# Caenorhabditis elegans pgp-8 (P-GlycoProtein related)

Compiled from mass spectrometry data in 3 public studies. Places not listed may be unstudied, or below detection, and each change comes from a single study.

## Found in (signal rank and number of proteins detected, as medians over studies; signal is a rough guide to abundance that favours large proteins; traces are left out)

adult worm [#1300 of 1900 (1 study)]

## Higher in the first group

adult day 5 vs adult day 1 — single whole adult Caenorhabditis elegans worms — 3.6x (n=11)
UV-B (60 mJ/cm2, 6 h) vs mock treatment — whole L1 larvae of Caenorhabditis elegans (wild type N2) — 1.8x (n=5)
UV-B (60 mJ/cm2, 6 h) vs mock treatment — whole L1 larvae of Caenorhabditis elegans lin-52(n771) mutants — 1.6x (n=5)
day 15 vs day 1 of adulthood, wild type — whole adult C. elegans worms — 2.2x (n=4)

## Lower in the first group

adult day 10 vs adult day 5 — single whole adult Caenorhabditis elegans worms — 1.5x (n=10)
daf-2(e1370) vs wild type, both at day 15 of adulthood — whole adult C. elegans worms — 3.1x (n=4)